**Oryza sativa nad7 (NAD(P)H dehydrogenase subunit H) [Q8HCQ3]**

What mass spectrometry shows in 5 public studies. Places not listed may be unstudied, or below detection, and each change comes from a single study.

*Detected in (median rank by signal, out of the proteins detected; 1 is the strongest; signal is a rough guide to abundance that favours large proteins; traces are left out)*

shoot: rank 600 of 4300 (1 study)
shoot (Oryza sativa with Rhizoctonia solani): rank 610 of 4300 (1 study)
seed: rank 1000 of 6000 (1 study)
leaf: rank 1600 of 7700 (4 studies, 390 to 2300)

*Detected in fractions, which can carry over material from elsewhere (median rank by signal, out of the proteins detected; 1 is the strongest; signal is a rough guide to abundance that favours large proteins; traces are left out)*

shoot, extracellular vesicles (Oryza sativa with Rhizoctonia solani): rank 300 of 3300 (1 study)
shoot, extracellular vesicles: rank 420 of 3900 (1 study)

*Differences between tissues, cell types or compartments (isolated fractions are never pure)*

Oryza sativa; seed vs leaf: 2× lower (n=3)